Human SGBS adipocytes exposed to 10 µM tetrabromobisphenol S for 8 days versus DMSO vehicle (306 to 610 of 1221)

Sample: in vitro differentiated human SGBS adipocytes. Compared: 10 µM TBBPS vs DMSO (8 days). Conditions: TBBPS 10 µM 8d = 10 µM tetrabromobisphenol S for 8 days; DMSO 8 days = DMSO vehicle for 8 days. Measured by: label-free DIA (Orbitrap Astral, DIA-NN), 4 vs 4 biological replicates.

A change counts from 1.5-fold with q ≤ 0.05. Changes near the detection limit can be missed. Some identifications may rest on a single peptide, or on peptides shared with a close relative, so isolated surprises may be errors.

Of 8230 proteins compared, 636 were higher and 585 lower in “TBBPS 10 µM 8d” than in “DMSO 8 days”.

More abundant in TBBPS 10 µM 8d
YOD1 [2.1x, 4/4 agree]
KXD1 [2.1x, 4/4 agree]
ZNRD2 [2.1x, 4/4 agree]
SGK2 [2.1x, 4/4 agree]
ACO1 [2.1x, 4/4 agree]
ACSL4 [2.1x, 4/4 agree]
COX19 [2.1x, 4/4 agree]
C19orf25 [2.1x, 4/4 agree]
RCN1 [2.1x, 4/4 agree]
GLRX2 [2.1x, 4/4 agree]
CEBPA [2.1x, 4/4 agree]
SRI [2.1x, 4/4 agree]
HSPE1 [2.1x, 4/4 agree]
SNX16 [2.1x, 4/4 agree]
LZIC [2.1x, 4/4 agree]
SPON1 [2.1x, 4/4 agree]
AK2 [2.1x, 4/4 agree]
SLC66A1 [2.1x, 4/4 agree]
HEPACAM [2.1x, 4/4 agree]
PLA2R1 [2.1x, 4/4 agree]
HGH1 [2.1x, 4/4 agree]
POLR2L [2.1x, 4/4 agree]
DHDDS [2.1x, 4/4 agree]
CD2BP2 [2.1x, 4/4 agree]
THYN1 [2.1x, 4/4 agree]
NEDD9 [2.1x, 4/4 agree]
PRKCD [2.1x, 4/4 agree]
UBE2V2 [2.1x, 4/4 agree]
GPT2 [2.1x, 4/4 agree]
AKAP5 [2.1x, 4/4 agree]
CNST [2.1x, 4/4 agree]
TMEM17 [2x, 4/4 agree]
PITPNC1 [2x, 4/4 agree]
HNRNPC [2x, 4/4 agree]
TAF9 [2x, 4/4 agree]
SELENOF [2x, 4/4 agree]
ITIH5 [2x, 4/4 agree]
NDUFA2 [2x, 4/4 agree]
PLEKHB2 [2x, 4/4 agree]
BLOC1S4 [2x, 4/4 agree]
AIRIM [2x, 4/4 agree]
BNIP3 [2x, 4/4 agree]
TRMT112 [2x, 4/4 agree]
COMMD6 [2x, 4/4 agree]
ARL6IP1 [2x, 4/4 agree]
DFFA [2x, 4/4 agree]
LACTB2 [2x, 4/4 agree]
UBQLN1 [2x, 4/4 agree]
FAM136A [2x, 4/4 agree]
UBXN1 [2x, 4/4 agree]
LYSMD3 [2x, 4/4 agree]
JMJD4 [2x, 4/4 agree]
KCTD7 [2x, 4/4 agree]
SGTA [2x, 4/4 agree]
PRDX5 [2x, 4/4 agree]
RPS12 [2x, 4/4 agree]
NUS1 [2x, 4/4 agree]
MYMX [2x, 4/4 agree]
ADIPOR2 [2x, 4/4 agree]
SC5D [2x, 4/4 agree]
GGCX [2x, 4/4 agree]
ITGA6 [2x, 4/4 agree]
TMEM218 [2x, 4/4 agree]
KLHDC7A [2x, 4/4 agree]
ADAM12 [2x, 4/4 agree]
EHD1 [2x, 4/4 agree]
HAX1 [2x, 4/4 agree]
SH2D3C [2x, 4/4 agree]
C18orf32 [2x, 4/4 agree]
PRADC1 [2x, 4/4 agree]
DGKQ [2x, 4/4 agree]
LNX2 [2x, 4/4 agree]
GPR180 [2x, 4/4 agree]
OSTF1 [2x, 4/4 agree]
RSC1A1 [2x, 4/4 agree]
COA3 [2x, 4/4 agree]
DUSP23 [2x, 4/4 agree]
MMP24OS [1.9x, 4/4 agree]
KCNB1 [1.9x, 4/4 agree]
WSB2 [1.9x, 3/3 agree]
FBXO27 [1.9x, 4/4 agree]
POLR2C [1.9x, 4/4 agree]
TMUB1 [1.9x, 4/4 agree]
GNG5 [1.9x, 4/4 agree]
SHB [1.9x, 4/4 agree]
TIMM8B [1.9x, 4/4 agree]
AIFM2 [1.9x, 4/4 agree]
RAB9B [1.9x, 4/4 agree]
TSEN2 [1.9x, 2/2 agree]
RAD23B [1.9x, 4/4 agree]
RERE [1.9x, 4/4 agree]
RAB3IP [1.9x, 4/4 agree]
BAZ2A [1.9x, 4/4 agree]
CSNK2B [1.9x, 4/4 agree]
UQCC5 [1.9x, 4/4 agree]
PRELID1 [1.9x, 4/4 agree]
LIPT1 [1.9x, 4/4 agree]
BHMT2 [1.9x, 4/4 agree]
PFDN5 [1.9x, 4/4 agree]
CABLES1 [1.9x, 4/4 agree]
MTSS1 [1.9x, 4/4 agree]
AP3S2 [1.9x, 4/4 agree]
MDP1 [1.9x, 4/4 agree]
WBP1L [1.9x, 3/3 agree]
HINT2 [1.9x, 4/4 agree]
CD99L2 [1.9x, 4/4 agree]
PECR [1.9x, 4/4 agree]
C9orf72 [1.9x, 4/4 agree]
DOCK11 [1.9x, 4/4 agree]
GRPEL1 [1.9x, 4/4 agree]
TLE1 [1.9x, 4/4 agree]
CEBPZOS [1.9x, 4/4 agree]
PRDX3 [1.9x, 4/4 agree]
LGALS1 [1.9x, 4/4 agree]
CACUL1 [1.9x, 4/4 agree]
DPM3 [1.9x, 4/4 agree]
UBQLN2 [1.9x, 4/4 agree]
ZDHHC13 [1.9x, 4/4 agree]
MCEE [1.9x, 4/4 agree]
BCL2 [1.9x, 4/4 agree]
COX5A [1.9x, 4/4 agree]
CCDC126 [1.9x, 4/4 agree]
CLUH [1.9x, 4/4 agree]
STYX [1.9x, 4/4 agree]
RNF125 [1.9x, 4/4 agree]
PREX1 [1.9x, 4/4 agree]
HMGCS1 [1.9x, 4/4 agree]
HSCB [1.8x, 4/4 agree]
THOC1 [1.8x, 4/4 agree]
MRPL12 [1.8x, 4/4 agree]
HPCAL1 [1.8x, 4/4 agree]
PEX3 [1.8x, 4/4 agree]
FICD [1.8x, 4/4 agree]
SPTY2D1 [1.8x, 4/4 agree]
DMTN [1.8x, 4/4 agree]
PAXIP1 [1.8x, 4/4 agree]
HTD2 [1.8x, 3/3 agree]
NR1H3 [1.8x, 4/4 agree]
Mgu [1.8x, 4/4 agree]
HLTF [1.8x, 4/4 agree]
ITM2B [1.8x, 4/4 agree]
FZD4 [1.8x, 4/4 agree]
FLVCR1 [1.8x, 4/4 agree]
ACAD8 [1.8x, 4/4 agree]
EID2 [1.8x, 4/4 agree]
RBM22 [1.8x, 4/4 agree]
NDUFAF4 [1.8x, 4/4 agree]
PEX1 [1.8x, 4/4 agree]
MRGBP [1.8x, 4/4 agree]
ENTPD5 [1.8x, 4/4 agree]
CRCP [1.8x, 4/4 agree]
CAMK1 [1.8x, 4/4 agree]
PPIA [1.8x, 4/4 agree]

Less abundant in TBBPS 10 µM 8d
ADAM15 [2x, 4/4 agree]
ENTREP3 [2x, 4/4 agree]
LPIN1 [2x, 4/4 agree]
PKM [2x, 4/4 agree]
ENPP1 [2x, 4/4 agree]
MAP3K6 [2x, 4/4 agree]
MICALL2 [2x, 4/4 agree]
LIMS3/LIMS4 [2x, 4/4 agree]
NCOA3 [2x, 4/4 agree]
EHBP1L1 [2x, 4/4 agree]
TRIOBP [2x, 4/4 agree]
C11orf96 [2x, 4/4 agree]
MFAP5 [2x, 2/2 agree]
RTN2 [2x, 4/4 agree]
CLSTN1 [2x, 2/2 agree]
SLC25A35 [2x, 4/4 agree]
TMEM43 [2x, 4/4 agree]
CPNE8 [2x, 2/2 agree]
HIP1 [2x, 4/4 agree]
TRAM2 [2x, 4/4 agree]
MYADM [2x, 4/4 agree]
MAOA [2x, 4/4 agree]
ACLY [2x, 4/4 agree]
SEL1L3 [1.9x, 4/4 agree]
CCND1 [1.9x, 4/4 agree]
CD44 [1.9x, 4/4 agree]
HSD17B13 [1.9x, 3/3 agree]
TRIP6 [1.9x, 4/4 agree]
ARHGEF10 [1.9x, 4/4 agree]
GNG2 [1.9x, 4/4 agree]
RECK [1.9x, 4/4 agree]
ECM2 [1.9x, 4/4 agree]
OLFML3 [1.9x, 4/4 agree]
WDFY2 [1.9x, 4/4 agree]
ZDHHC24 [1.9x, 4/4 agree]
CYBRD1 [1.9x, 4/4 agree]
DSE [1.9x, 4/4 agree]
TPM1 [1.9x, 4/4 agree]
SLC2A5 [1.9x, 4/4 agree]
TYRO3 [1.9x, 4/4 agree]
COL3A1 [1.9x, 4/4 agree]
ARFRP1 [1.9x, 4/4 agree]
GAP43 [1.9x, 4/4 agree]
SDC4 [1.9x, 4/4 agree]
PLPP1 [1.9x, 4/4 agree]
TRARG1 [1.9x, 4/4 agree]
ARHGEF17 [1.9x, 4/4 agree]
ISG15 [1.9x, 4/4 agree]
LAMB2 [1.9x, 4/4 agree]
ABLIM3 [1.9x, 4/4 agree]
DGKB [1.9x, 2/2 agree]
LDAF1 [1.9x, 4/4 agree]
ATP1B1 [1.9x, 4/4 agree]
MAPT [1.9x, 4/4 agree]
ZBTB47 [1.9x, 4/4 agree]
IFT81 [1.9x, 4/4 agree]
LPAR1 [1.9x, 4/4 agree]
CERCAM [1.9x, 4/4 agree]
SORBS3 [1.9x, 4/4 agree]
SLC2A3 [1.9x, 3/3 agree]
VAMP5 [1.9x, 4/4 agree]
MAP3K5 [1.9x, 4/4 agree]
BMPER [1.9x, 4/4 agree]
PLXNA3 [1.9x, 4/4 agree]
CPM [1.9x, 4/4 agree]
JAM3 [1.9x, 4/4 agree]
KIAA0408 [1.9x, 4/4 agree]
SGCB [1.9x, 4/4 agree]
PCNX3 [1.9x, 2/2 agree]
CHFR [1.9x, 4/4 agree]
MYLK [1.9x, 4/4 agree]
EMILIN1 [1.9x, 4/4 agree]
OBSL1 [1.9x, 4/4 agree]
SSH3 [1.9x, 4/4 agree]
COL6A2 [1.9x, 4/4 agree]
STARD13 [1.9x, 4/4 agree]
ADAMTSL4 [1.9x, 4/4 agree]
LUM [1.9x, 4/4 agree]
FN1 [1.9x, 4/4 agree]
ASMTL [1.9x, 4/4 agree]
C3 [1.8x, 4/4 agree]
SULT1A2 [1.8x, 4/4 agree]
GREM1 [1.8x, 4/4 agree]
ENG [1.8x, 4/4 agree]
NUDT4 [1.8x, 4/4 agree]
RNF26 [1.8x, 4/4 agree]
SH3BP5L [1.8x, 4/4 agree]
MICALL1 [1.8x, 4/4 agree]
IGSF8 [1.8x, 4/4 agree]
TRIM32 [1.8x, 4/4 agree]
DUSP14 [1.8x, 4/4 agree]
VASP [1.8x, 4/4 agree]
CD81 [1.8x, 4/4 agree]
MCM7 [1.8x, 4/4 agree]
ACVR1C [1.8x, 4/4 agree]
PRXL2C [1.8x, 4/4 agree]
ATP1B3 [1.8x, 4/4 agree]
MAP1A [1.8x, 4/4 agree]
P4HA2 [1.8x, 4/4 agree]
PPP1R18 [1.8x, 4/4 agree]
HMGB2 [1.8x, 4/4 agree]
COL16A1 [1.8x, 4/4 agree]
ELOVL6 [1.8x, 4/4 agree]
DCBLD2 [1.8x, 4/4 agree]
HSPG2 [1.8x, 4/4 agree]
SYNPO [1.8x, 4/4 agree]
PPP1R9B [1.8x, 4/4 agree]
LMOD1 [1.8x, 4/4 agree]
PIBF1 [1.8x, 4/4 agree]
ITGA3 [1.8x, 4/4 agree]
MYO18A [1.8x, 4/4 agree]
CADM3 [1.8x, 4/4 agree]
TUBB [1.8x, 4/4 agree]
GPC6 [1.8x, 4/4 agree]
SEPTIN8 [1.8x, 4/4 agree]
TRIM41 [1.8x, 4/4 agree]
ELN [1.8x, 4/4 agree]
SLC25A36 [1.8x, 4/4 agree]
TIMP2 [1.8x, 4/4 agree]
SEC14L2 [1.8x, 4/4 agree]
ADARB1 [1.8x, 4/4 agree]
SELENOI [1.8x, 4/4 agree]
TNFAIP2 [1.8x, 4/4 agree]
GALNT5 [1.8x, 4/4 agree]
TES [1.8x, 4/4 agree]
RAD1 [1.8x, 4/4 agree]
PAPPA [1.8x, 3/3 agree]
SPATA18 [1.8x, 4/4 agree]
LTBR [1.8x, 4/4 agree]
SERPING1 [1.8x, 4/4 agree]
DCLK1 [1.8x, 4/4 agree]
BRI3 [1.8x, 4/4 agree]
TMEM175 [1.8x, 4/4 agree]
STAT6 [1.8x, 4/4 agree]
IGFBP4 [1.8x, 4/4 agree]
TCIRG1 [1.8x, 4/4 agree]
TTC14 [1.8x, 4/4 agree]
MT-CO1 [1.8x, 4/4 agree]
SMAD3 [1.8x, 4/4 agree]
EPM2A [1.8x, 4/4 agree]
SYNPO2 [1.8x, 4/4 agree]
MBOAT7 [1.8x, 4/4 agree]
LLGL1 [1.7x, 4/4 agree]
EPB41L2 [1.7x, 4/4 agree]
ARHGEF19 [1.7x, 4/4 agree]
CAV1 [1.7x, 4/4 agree]
DAB2 [1.7x, 4/4 agree]
ASAP2 [1.7x, 4/4 agree]
TMEM165 [1.7x, 4/4 agree]
MICAL1 [1.7x, 4/4 agree]
NMUR1 [1.7x, 3/3 agree]
MCM4 [1.7x, 4/4 agree]